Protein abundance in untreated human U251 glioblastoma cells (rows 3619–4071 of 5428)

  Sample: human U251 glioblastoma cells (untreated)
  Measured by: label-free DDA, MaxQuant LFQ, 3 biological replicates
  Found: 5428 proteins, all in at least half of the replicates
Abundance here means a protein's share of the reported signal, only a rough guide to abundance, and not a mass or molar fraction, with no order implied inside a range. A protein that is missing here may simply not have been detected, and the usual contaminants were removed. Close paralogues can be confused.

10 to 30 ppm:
{"gene": "AAMP", "protein_id": "Q13685"}
{"gene": "AATF", "protein_id": "Q9NY61"}
{"gene": "ABCB7", "protein_id": "O75027"}
{"gene": "ABCD1", "protein_id": "P33897"}
{"gene": "ABHD16A", "protein_id": "O95870"}
{"gene": "ABRAXAS2", "protein_id": "Q15018"}
{"gene": "ACOT2/ACOT1", "protein_id": "P49753"}
{"gene": "ACSS1", "protein_id": "Q9NUB1"}
{"gene": "ACSS2", "protein_id": "Q9NR19"}
{"gene": "ADAM17", "protein_id": "P78536"}
{"gene": "ADGRG1", "protein_id": "Q9Y653"}
{"gene": "AFG2B", "protein_id": "Q9BVQ7"}
{"gene": "AGPAT5", "protein_id": "Q9NUQ2"}
{"gene": "AGTRAP", "protein_id": "Q6RW13"}
{"gene": "AKAP1", "protein_id": "Q92667"}
{"gene": "AKT1S1", "protein_id": "Q96B36"}
{"gene": "AKT2", "protein_id": "P31751"}
{"gene": "ALAD", "protein_id": "P13716"}
{"gene": "ALG9", "protein_id": "Q9H6U8"}
{"gene": "AMFR", "protein_id": "Q9UKV5"}
{"gene": "ANAPC5", "protein_id": "Q9UJX4"}
{"gene": "ANKZF1", "protein_id": "Q9H8Y5"}
{"gene": "APOBEC3C", "protein_id": "Q9NRW3"}
{"gene": "ARAP3", "protein_id": "Q8WWN8"}
{"gene": "ARFIP2", "protein_id": "P53365"}
{"gene": "ARHGEF40", "protein_id": "Q8TER5"}
{"gene": "ARIH2", "protein_id": "O95376"}
{"gene": "ARL8B", "protein_id": "Q9NVJ2"}
{"gene": "ARMC8", "protein_id": "Q8IUR7"}
{"gene": "ARMH3", "protein_id": "Q5T2E6"}
{"gene": "ASCC1", "protein_id": "Q8N9N2"}
{"gene": "ASDURF", "protein_id": "L0R819"}
{"gene": "ASF1B", "protein_id": "Q9NVP2"}
{"gene": "ASMTL", "protein_id": "O95671"}
{"gene": "ATL1", "protein_id": "Q8WXF7"}
{"gene": "ATM", "protein_id": "Q13315"}
{"gene": "ATPAF2", "protein_id": "Q8N5M1"}
{"gene": "ATRN", "protein_id": "O75882"}
{"gene": "AURKB", "protein_id": "Q96GD4"}
{"gene": "AVL9", "protein_id": "Q8NBF6"}
{"gene": "BACC1", "protein_id": "Q8IXM2"}
{"gene": "BAG5", "protein_id": "Q9UL15"}
{"gene": "BCAR3", "protein_id": "O75815"}
{"gene": "BCKDHB", "protein_id": "P21953"}
{"gene": "BCKDK", "protein_id": "O14874"}
{"gene": "BCL10", "protein_id": "O95999"}
{"gene": "BCL9L", "protein_id": "Q86UU0"}
{"gene": "BDH1", "protein_id": "Q02338"}
{"gene": "BICD1", "protein_id": "Q96G01"}
{"gene": "BLOC1S2", "protein_id": "Q6QNY1"}
{"gene": "BLOC1S5", "protein_id": "Q8TDH9"}
{"gene": "BNIP1", "protein_id": "Q12981"}
{"gene": "BRAF", "protein_id": "P15056"}
{"gene": "BSDC1", "protein_id": "Q9NW68"}
{"gene": "BUB1B", "protein_id": "O60566"}
{"gene": "BUD23", "protein_id": "O43709"}
{"gene": "C11orf54", "protein_id": "Q9H0W9"}
{"gene": "C17orf75", "protein_id": "Q9HAS0"}
{"gene": "C8orf33", "protein_id": "Q9H7E9"}
{"gene": "CAMSAP2", "protein_id": "Q08AD1"}
{"gene": "CASP2", "protein_id": "P42575"}
{"gene": "CAVIN2", "protein_id": "O95810"}
{"gene": "CCDC12", "protein_id": "Q8WUD4"}
{"gene": "CCDC86", "protein_id": "Q9H6F5"}
{"gene": "CCNB1", "protein_id": "P14635"}
{"gene": "CCNDBP1", "protein_id": "O95273"}
{"gene": "CCNK", "protein_id": "O75909"}
{"gene": "CCS", "protein_id": "O14618"}
{"gene": "CD274", "protein_id": "Q9NZQ7"}
{"gene": "CD47", "protein_id": "Q08722"}
{"gene": "CD82", "protein_id": "P27701"}
{"gene": "CDC23", "protein_id": "Q9UJX2"}
{"gene": "CDC34", "protein_id": "P49427"}
{"gene": "CDK2", "protein_id": "P24941"}
{"gene": "CDK9", "protein_id": "P50750"}
{"gene": "CDKN2AIP", "protein_id": "Q9NXV6"}
{"gene": "CDKN2AIPNL", "protein_id": "Q96HQ2"}
{"gene": "CENPB", "protein_id": "P07199"}
{"gene": "CETN2", "protein_id": "P41208"}
{"gene": "CFAP298", "protein_id": "P57076"}
{"gene": "CHAF1B", "protein_id": "Q13112"}
{"gene": "CHD1", "protein_id": "O14646"}
{"gene": "CHM", "protein_id": "P24386"}
{"gene": "CHMP1A", "protein_id": "Q9HD42"}
{"gene": "CHPF2", "protein_id": "Q9P2E5"}
{"gene": "CIAO2A", "protein_id": "Q9H5X1"}
{"gene": "CMC1", "protein_id": "Q7Z7K0"}
{"gene": "CMC2", "protein_id": "Q9NRP2"}
{"gene": "CNOT11", "protein_id": "Q9UKZ1"}
{"gene": "CNOT2", "protein_id": "Q9NZN8"}
{"gene": "CNRIP1", "protein_id": "Q96F85"}
{"gene": "COA6", "protein_id": "Q5JTJ3"}
{"gene": "COG1", "protein_id": "Q8WTW3"}
{"gene": "COG3", "protein_id": "Q96JB2"}
{"gene": "COG7", "protein_id": "P83436"}
{"gene": "COL18A1", "protein_id": "P39060"}
{"gene": "COMMD10", "protein_id": "Q9Y6G5"}
{"gene": "CP", "protein_id": "P00450"}
{"gene": "CRYBG3", "protein_id": "Q68DQ2"}
{"gene": "CWC27", "protein_id": "Q6UX04"}
{"gene": "CXorf38", "protein_id": "Q8TB03"}
{"gene": "CYBC1", "protein_id": "Q9BQA9"}
{"gene": "CYLD", "protein_id": "Q9NQC7"}
{"gene": "DCTD", "protein_id": "P32321"}
{"gene": "DDX10", "protein_id": "Q13206"}
{"gene": "DDX54", "protein_id": "Q8TDD1"}
{"gene": "DERL2", "protein_id": "Q9GZP9"}
{"gene": "DHRS4/DHRS4L2", "protein_id": "Q9BTZ2"}
{"gene": "DHX57", "protein_id": "Q6P158"}
{"gene": "DHX8", "protein_id": "Q14562"}
{"gene": "DIAPH3", "protein_id": "Q9NSV4"}
{"gene": "DNAAF10", "protein_id": "Q96MX6"}
{"gene": "DNAJB2", "protein_id": "P25686"}
{"gene": "DNM1", "protein_id": "Q05193"}
{"gene": "DNTTIP2", "protein_id": "Q5QJE6"}
{"gene": "DOCK10", "protein_id": "Q96BY6"}
{"gene": "DOCK5", "protein_id": "Q9H7D0"}
{"gene": "DOP1B", "protein_id": "Q9Y3R5"}
{"gene": "DPF2", "protein_id": "Q92785"}
{"gene": "DPP8", "protein_id": "Q6V1X1"}
{"gene": "DVL3", "protein_id": "Q92997"}
{"gene": "DYRK1A", "protein_id": "Q13627"}
{"gene": "EIF1AD", "protein_id": "Q8N9N8"}
{"gene": "EIF2D", "protein_id": "P41214"}
{"gene": "ELMOD2", "protein_id": "Q8IZ81"}
{"gene": "ELP5", "protein_id": "Q8TE02"}
{"gene": "ELP6", "protein_id": "Q0PNE2"}
{"gene": "EMC10", "protein_id": "Q5UCC4"}
{"gene": "EMC4", "protein_id": "Q5J8M3"}
{"gene": "EMSY", "protein_id": "Q7Z589"}
{"gene": "ENO3", "protein_id": "P13929"}
{"gene": "ENPP4", "protein_id": "Q9Y6X5"}
{"gene": "EPB41", "protein_id": "P11171"}
{"gene": "EPM2AIP1", "protein_id": "Q7L775"}
{"gene": "ERI1", "protein_id": "Q8IV48"}
{"gene": "ERVK3-1", "protein_id": "B3KNS4"}
{"gene": "EXOC6", "protein_id": "Q8TAG9"}
{"gene": "EZH2", "protein_id": "Q15910"}
{"gene": "FADS1", "protein_id": "O60427"}
{"gene": "FAM210A", "protein_id": "Q96ND0"}
{"gene": "FAR1", "protein_id": "Q8WVX9"}
{"gene": "FDX1", "protein_id": "P10109"}
{"gene": "FLCN", "protein_id": "Q8NFG4"}
{"gene": "FOXK2", "protein_id": "Q01167"}
{"gene": "FOXRED1", "protein_id": "Q96CU9"}
{"gene": "FRMD8", "protein_id": "Q9BZ67"}
{"gene": "FXYD5", "protein_id": "Q96DB9"}
{"gene": "FZD6", "protein_id": "O60353"}
{"gene": "GBP2", "protein_id": "P32456"}
{"gene": "GCC2", "protein_id": "Q8IWJ2"}
{"gene": "GGA3", "protein_id": "Q9NZ52"}
{"gene": "GGCX", "protein_id": "P38435"}
{"gene": "GINS1", "protein_id": "Q14691"}
{"gene": "GINS2", "protein_id": "Q9Y248"}
{"gene": "GINS3", "protein_id": "Q9BRX5"}
{"gene": "GLIPR1", "protein_id": "P48060"}
{"gene": "GLTP", "protein_id": "Q9NZD2"}
{"gene": "GLYR1", "protein_id": "Q49A26"}
{"gene": "GNG2", "protein_id": "P59768"}
{"gene": "GNL2", "protein_id": "Q13823"}
{"gene": "GNL3L", "protein_id": "Q9NVN8"}
{"gene": "GNPDA2", "protein_id": "Q8TDQ7"}
{"gene": "GNPNAT1", "protein_id": "Q96EK6"}
{"gene": "GOSR2", "protein_id": "O14653"}
{"gene": "GPHN", "protein_id": "Q9NQX3"}
{"gene": "GPSM1", "protein_id": "Q86YR5"}
{"gene": "GRK2", "protein_id": "P25098"}
{"gene": "GSTT1", "protein_id": "P30711"}
{"gene": "GTF3C3", "protein_id": "Q9Y5Q9"}
{"gene": "GULP1", "protein_id": "Q9UBP9"}
{"gene": "HABP4", "protein_id": "Q5JVS0"}
{"gene": "HAUS5", "protein_id": "O94927"}
{"gene": "HAX1", "protein_id": "O00165"}
{"gene": "HDHD2", "protein_id": "Q9H0R4"}
{"gene": "HEATR5B", "protein_id": "Q9P2D3"}
{"gene": "HERC1", "protein_id": "Q15751"}
{"gene": "HERC2", "protein_id": "O95714"}
{"gene": "HIGD2A", "protein_id": "Q9BW72"}
{"gene": "HLA-E", "protein_id": "P13747"}
{"gene": "HSDL1", "protein_id": "Q3SXM5"}
{"gene": "IER3IP1", "protein_id": "Q9Y5U9"}
{"gene": "IFT27", "protein_id": "Q9BW83"}
{"gene": "IGF1R", "protein_id": "P08069"}
{"gene": "INPP5K", "protein_id": "Q9BT40"}
{"gene": "IPO13", "protein_id": "O94829"}
{"gene": "ISY1", "protein_id": "Q9ULR0"}
{"gene": "ITGA2", "protein_id": "P17301"}
{"gene": "ITGA7", "protein_id": "Q13683"}
{"gene": "ITPK1", "protein_id": "Q13572"}
{"gene": "KAT7", "protein_id": "O95251"}
{"gene": "KIAA0319L", "protein_id": "Q8IZA0"}
{"gene": "KIRREL1", "protein_id": "Q96J84"}
{"gene": "KLHDC4", "protein_id": "Q8TBB5"}
{"gene": "KRTCAP2", "protein_id": "Q8N6L1"}
{"gene": "LAMTOR1", "protein_id": "Q6IAA8"}
{"gene": "LCLAT1", "protein_id": "Q6UWP7"}
{"gene": "LCMT1", "protein_id": "Q9UIC8"}
{"gene": "LCP1", "protein_id": "P13796"}
{"gene": "LGALS8", "protein_id": "O00214"}
{"gene": "LIMD1", "protein_id": "Q9UGP4"}
{"gene": "LIMK1", "protein_id": "P53667"}
{"gene": "LONP2", "protein_id": "Q86WA8"}
{"gene": "LPXN", "protein_id": "O60711"}
{"gene": "LRRC1", "protein_id": "Q9BTT6"}
{"gene": "LRRC57", "protein_id": "Q8N9N7"}
{"gene": "LRSAM1", "protein_id": "Q6UWE0"}
{"gene": "LTV1", "protein_id": "Q96GA3"}
{"gene": "LUC7L", "protein_id": "Q9NQ29"}
{"gene": "LYN", "protein_id": "P07948"}
{"gene": "LYPLAL1", "protein_id": "Q5VWZ2"}
{"gene": "MAIP1", "protein_id": "Q8WWC4"}
{"gene": "MAK16", "protein_id": "Q9BXY0"}
{"gene": "MAP3K7", "protein_id": "O43318"}
{"gene": "MAPK9", "protein_id": "P45984"}
{"gene": "MAPRE3", "protein_id": "Q9UPY8"}
{"gene": "MBD2", "protein_id": "Q9UBB5"}
{"gene": "MBD3", "protein_id": "O95983"}
{"gene": "MCRIP1", "protein_id": "C9JLW8"}
{"gene": "MDN1", "protein_id": "Q9NU22"}
{"gene": "MED12", "protein_id": "Q93074"}
{"gene": "MED27", "protein_id": "Q6P2C8"}
{"gene": "MEPCE", "protein_id": "Q7L2J0"}
{"gene": "METTL3", "protein_id": "Q86U44"}
{"gene": "MICALL2", "protein_id": "Q8IY33"}
{"gene": "MICU2", "protein_id": "Q8IYU8"}
{"gene": "MLST8", "protein_id": "Q9BVC4"}
{"gene": "MORF4L2", "protein_id": "Q15014"}
{"gene": "MRFAP1", "protein_id": "Q9Y605"}
{"gene": "MROH1", "protein_id": "Q8NDA8"}
{"gene": "MRPL16", "protein_id": "Q9NX20"}
{"gene": "MRPL18", "protein_id": "Q9H0U6"}
{"gene": "MRPL2", "protein_id": "Q5T653"}
{"gene": "MRPL22", "protein_id": "Q9NWU5"}
{"gene": "MRPL40", "protein_id": "Q9NQ50"}
{"gene": "MRPL48", "protein_id": "Q96GC5"}
{"gene": "MRPS10", "protein_id": "P82664"}
{"gene": "MRPS11", "protein_id": "P82912"}
{"gene": "MRPS14", "protein_id": "O60783"}
{"gene": "MT-CO3", "protein_id": "P00414"}
{"gene": "MT-ND2", "protein_id": "P03891"}
{"gene": "MTA1", "protein_id": "Q13330"}
{"gene": "MTFR1L", "protein_id": "Q9H019"}
{"gene": "MVB12A", "protein_id": "Q96EY5"}
{"gene": "MYADM", "protein_id": "Q96S97"}
{"gene": "NADK2", "protein_id": "Q4G0N4"}
{"gene": "NCAPD3", "protein_id": "P42695"}
{"gene": "NCAPG2", "protein_id": "Q86XI2"}
{"gene": "NCS1", "protein_id": "P62166"}
{"gene": "NDUFA3", "protein_id": "O95167"}
{"gene": "NDUFAF1", "protein_id": "Q9Y375"}
{"gene": "NDUFB8", "protein_id": "O95169"}
{"gene": "NFASC", "protein_id": "O94856"}
{"gene": "NFKB1", "protein_id": "P19838"}
{"gene": "NFKBIB", "protein_id": "Q15653"}
{"gene": "NME7", "protein_id": "Q9Y5B8"}
{"gene": "NMI", "protein_id": "Q13287"}
{"gene": "NOL7", "protein_id": "Q9UMY1"}
{"gene": "NOP9", "protein_id": "Q86U38"}
{"gene": "NRBP2", "protein_id": "Q9NSY0"}
{"gene": "NSD2", "protein_id": "O96028"}
{"gene": "NT5C3A", "protein_id": "Q9H0P0"}
{"gene": "NT5C3B", "protein_id": "Q969T7"}
{"gene": "NUBP1", "protein_id": "P53384"}
{"gene": "NUDT15", "protein_id": "Q9NV35"}
{"gene": "NUDT19", "protein_id": "A8MXV4"}
{"gene": "NUP35", "protein_id": "Q8NFH5"}
{"gene": "NXN", "protein_id": "Q6DKJ4"}
{"gene": "ODR4", "protein_id": "Q5SWX8"}
{"gene": "OPTN", "protein_id": "Q96CV9"}
{"gene": "ORC2", "protein_id": "Q13416"}
{"gene": "ORC3", "protein_id": "Q9UBD5"}
{"gene": "OS9", "protein_id": "Q13438"}
{"gene": "P3H2", "protein_id": "Q8IVL5"}
{"gene": "P4HTM", "protein_id": "Q9NXG6"}
{"gene": "PACSIN3", "protein_id": "Q9UKS6"}
{"gene": "PDCD4", "protein_id": "Q53EL6"}
{"gene": "PDE6D", "protein_id": "O43924"}
{"gene": "PDF", "protein_id": "Q9HBH1"}
{"gene": "PDLIM3", "protein_id": "Q53GG5"}
{"gene": "PDPK1/PDPK2P", "protein_id": "O15530"}
{"gene": "PDXP", "protein_id": "Q96GD0"}
{"gene": "PEAK1", "protein_id": "Q9H792"}
{"gene": "PEX11B", "protein_id": "O96011"}
{"gene": "PFKFB4", "protein_id": "Q16877"}
{"gene": "PGPEP1", "protein_id": "Q9NXJ5"}
{"gene": "PHF3", "protein_id": "Q92576"}
{"gene": "PIGG", "protein_id": "Q5H8A4"}
{"gene": "PIK3C2A", "protein_id": "O00443"}
{"gene": "PITPNM1", "protein_id": "O00562"}
{"gene": "PLGRKT", "protein_id": "Q9HBL7"}
{"gene": "PLPP1", "protein_id": "O14494"}
{"gene": "PLXNB3", "protein_id": "Q9ULL4"}
{"gene": "PMM1", "protein_id": "Q92871"}
{"gene": "PNKD", "protein_id": "Q8N490"}
{"gene": "PNO1", "protein_id": "Q9NRX1"}
{"gene": "POGZ", "protein_id": "Q7Z3K3"}
{"gene": "POLA2", "protein_id": "Q14181"}
{"gene": "POLR1B", "protein_id": "Q9H9Y6"}
{"gene": "POLR1D", "protein_id": "P0DPB6"}
{"gene": "POLR2I", "protein_id": "P36954"}
{"gene": "POLR2L", "protein_id": "P62875"}
{"gene": "POLRMT", "protein_id": "O00411"}
{"gene": "PPIC", "protein_id": "P45877"}
{"gene": "PPP1R13L", "protein_id": "Q8WUF5"}
{"gene": "PPP2R5C", "protein_id": "Q13362"}
{"gene": "PPP2R5E", "protein_id": "Q16537"}
{"gene": "PPP3CA", "protein_id": "Q08209"}
{"gene": "PPP4R3B", "protein_id": "Q5MIZ7"}
{"gene": "PPP6R2", "protein_id": "O75170"}
{"gene": "PRCC", "protein_id": "Q92733"}
{"gene": "PREPL", "protein_id": "Q4J6C6"}
{"gene": "PRKAB1", "protein_id": "Q9Y478"}
{"gene": "PRKD1", "protein_id": "Q15139"}
{"gene": "PROCR", "protein_id": "Q9UNN8"}
{"gene": "PRPF38A", "protein_id": "Q8NAV1"}
{"gene": "PRXL2B", "protein_id": "Q8TBF2"}
{"gene": "PSMG3", "protein_id": "Q9BT73"}
{"gene": "PTPMT1", "protein_id": "Q8WUK0"}
{"gene": "PTPRK", "protein_id": "Q15262"}
{"gene": "PUDP", "protein_id": "Q08623"}
{"gene": "R3HDM1", "protein_id": "Q15032"}
{"gene": "RAB22A", "protein_id": "Q9UL26"}
{"gene": "RABEPK", "protein_id": "Q7Z6M1"}
{"gene": "RBBP5", "protein_id": "Q15291"}
{"gene": "RBM42", "protein_id": "Q9BTD8"}
{"gene": "RBMS1", "protein_id": "P29558"}
{"gene": "RFK", "protein_id": "Q969G6"}
{"gene": "RHOB", "protein_id": "P62745"}
{"gene": "RHOC", "protein_id": "P08134"}
{"gene": "RHPN2", "protein_id": "Q8IUC4"}
{"gene": "RINT1", "protein_id": "Q6NUQ1"}
{"gene": "RIOX2", "protein_id": "Q8IUF8"}
{"gene": "RIPK2", "protein_id": "O43353"}
{"gene": "RNF181", "protein_id": "Q9P0P0"}
{"gene": "RP2", "protein_id": "O75695"}
{"gene": "RPP40", "protein_id": "O75818"}
{"gene": "RPRD2", "protein_id": "Q5VT52"}
{"gene": "RPS6KA4", "protein_id": "O75676"}
{"gene": "RPS6KB1", "protein_id": "P23443"}
{"gene": "RTF2", "protein_id": "Q9BY42"}
{"gene": "RTL8C/RTL8B", "protein_id": "A6ZKI3"}
{"gene": "RUFY2", "protein_id": "Q8WXA3"}
{"gene": "SAAL1", "protein_id": "Q96ER3"}
{"gene": "SAMD4B", "protein_id": "Q5PRF9"}
{"gene": "SAP30BP", "protein_id": "Q9UHR5"}
{"gene": "SARS2", "protein_id": "Q9NP81"}
{"gene": "SDC2", "protein_id": "P34741"}
{"gene": "SDHC", "protein_id": "Q99643"}
{"gene": "SDSL", "protein_id": "Q96GA7"}
{"gene": "SEC61G", "protein_id": "P60059"}
{"gene": "SEMA3A", "protein_id": "Q14563"}
{"gene": "SETD3", "protein_id": "Q86TU7"}
{"gene": "SETD7", "protein_id": "Q8WTS6"}
{"gene": "SGPL1", "protein_id": "O95470"}
{"gene": "SHOC2", "protein_id": "Q9UQ13"}
{"gene": "SLAIN2", "protein_id": "Q9P270"}
{"gene": "SLC25A25", "protein_id": "Q6KCM7"}
{"gene": "SLC33A1", "protein_id": "O00400"}
{"gene": "SLC35B2", "protein_id": "Q8TB61"}
{"gene": "SLC35F6", "protein_id": "Q8N357"}
{"gene": "SLC5A6", "protein_id": "Q9Y289"}
{"gene": "SLMAP", "protein_id": "Q14BN4"}
{"gene": "SMAP", "protein_id": "O00193"}
{"gene": "SMG1", "protein_id": "Q96Q15"}
{"gene": "SMG7", "protein_id": "Q92540"}
{"gene": "SNX15", "protein_id": "Q9NRS6"}
{"gene": "SPAG1", "protein_id": "Q07617"}
{"gene": "SPCS1", "protein_id": "Q9Y6A9"}
{"gene": "SPEN", "protein_id": "Q96T58"}
{"gene": "SPG11", "protein_id": "Q96JI7"}
{"gene": "SPIN1", "protein_id": "Q9Y657"}
{"gene": "SPTBN2", "protein_id": "O15020"}
{"gene": "SPTLC2", "protein_id": "O15270"}
{"gene": "SQLE", "protein_id": "Q14534"}
{"gene": "SSH3", "protein_id": "Q8TE77"}
{"gene": "STBD1", "protein_id": "O95210"}
{"gene": "STK38", "protein_id": "Q15208"}
{"gene": "STRIP1", "protein_id": "Q5VSL9"}
{"gene": "STX17", "protein_id": "P56962"}
{"gene": "STX6", "protein_id": "O43752"}
{"gene": "SUGP1", "protein_id": "Q8IWZ8"}
{"gene": "SYNRG", "protein_id": "Q9UMZ2"}
{"gene": "TACC3", "protein_id": "Q9Y6A5"}
{"gene": "TAF6", "protein_id": "P49848"}
{"gene": "TAF7", "protein_id": "Q15545"}
{"gene": "TANGO6", "protein_id": "Q9C0B7"}
{"gene": "TBC1D10B", "protein_id": "Q4KMP7"}
{"gene": "TBCC", "protein_id": "Q15814"}
{"gene": "TDRD7", "protein_id": "Q8NHU6"}
{"gene": "THADA", "protein_id": "Q6YHU6"}
{"gene": "THG1L", "protein_id": "Q9NWX6"}
{"gene": "TIGAR", "protein_id": "Q9NQ88"}
{"gene": "TIMM17B", "protein_id": "O60830"}
{"gene": "TIMP1", "protein_id": "P01033"}
{"gene": "TIMP2", "protein_id": "P16035"}
{"gene": "TMED3", "protein_id": "Q9Y3Q3"}
{"gene": "TMEM106B", "protein_id": "Q9NUM4"}
{"gene": "TMEM256", "protein_id": "Q8N2U0"}
{"gene": "TMEM97", "protein_id": "Q5BJF2"}
{"gene": "TMUB1", "protein_id": "Q9BVT8"}
{"gene": "TMX4", "protein_id": "Q9H1E5"}
{"gene": "TNFAIP2", "protein_id": "Q03169"}
{"gene": "TP53RK", "protein_id": "Q96S44"}
{"gene": "TPRKB", "protein_id": "Q9Y3C4"}
{"gene": "TRAM2", "protein_id": "Q15035"}
{"gene": "TRAPPC12", "protein_id": "Q8WVT3"}
{"gene": "TRAPPC4", "protein_id": "Q9Y296"}
{"gene": "TRAPPC8", "protein_id": "Q9Y2L5"}
{"gene": "TRMT1", "protein_id": "Q9NXH9"}
{"gene": "TRMT1L", "protein_id": "Q7Z2T5"}
{"gene": "TRUB1", "protein_id": "Q8WWH5"}
{"gene": "TSEN34", "protein_id": "Q9BSV6"}
{"gene": "TTI1", "protein_id": "O43156"}
{"gene": "TXNDC15", "protein_id": "Q96J42"}
{"gene": "UBE2Q1", "protein_id": "Q7Z7E8"}
{"gene": "UBL4A", "protein_id": "P11441"}
{"gene": "UBP1", "protein_id": "Q9NZI7"}
{"gene": "UBR7", "protein_id": "Q8N806"}
{"gene": "UCK2", "protein_id": "Q9BZX2"}
{"gene": "UCKL1", "protein_id": "Q9NWZ5"}
{"gene": "ULBP2/RAET1G/RAET1L", "protein_id": "Q9BZM5"}
{"gene": "UQCC2", "protein_id": "Q9BRT2"}
{"gene": "URB1", "protein_id": "O60287"}
{"gene": "USP4", "protein_id": "Q13107"}
{"gene": "UTP6", "protein_id": "Q9NYH9"}
{"gene": "VPS13D", "protein_id": "Q5THJ4"}
{"gene": "VPS25", "protein_id": "Q9BRG1"}
{"gene": "VPS26C", "protein_id": "O14972"}
{"gene": "VPS37B", "protein_id": "Q9H9H4"}
{"gene": "WASH3P/WASH2P/WASHC1", "protein_id": "C4AMC7"}
{"gene": "WDR13", "protein_id": "Q9H1Z4"}
{"gene": "WDR46", "protein_id": "O15213"}
{"gene": "WDR54", "protein_id": "Q9H977"}
{"gene": "WDR62", "protein_id": "O43379"}
{"gene": "WDR70", "protein_id": "Q9NW82"}
{"gene": "WDR74", "protein_id": "Q6RFH5"}
{"gene": "WIPF2", "protein_id": "Q8TF74"}
{"gene": "WIPI2", "protein_id": "Q9Y4P8"}
{"gene": "WIZ", "protein_id": "O95785"}
{"gene": "WLS", "protein_id": "Q5T9L3"}
{"gene": "WRAP53", "protein_id": "Q9BUR4"}
{"gene": "WTAP", "protein_id": "Q15007"}
{"gene": "YARS2", "protein_id": "Q9Y2Z4"}
{"gene": "YIF1B", "protein_id": "Q5BJH7"}
{"gene": "YIPF5", "protein_id": "Q969M3"}
{"gene": "YTHDC1", "protein_id": "Q96MU7"}
{"gene": "ZBTB20", "protein_id": "Q9HC78"}
{"gene": "ZFP36L2", "protein_id": "P47974"}
{"gene": "ZFP91", "protein_id": "Q96JP5"}
{"gene": "ZFYVE16", "protein_id": "Q7Z3T8"}
{"gene": "ZMYND8", "protein_id": "Q9ULU4"}
{"gene": "ZNF428", "protein_id": "Q96B54"}
{"gene": "ZWILCH", "protein_id": "Q9H900"}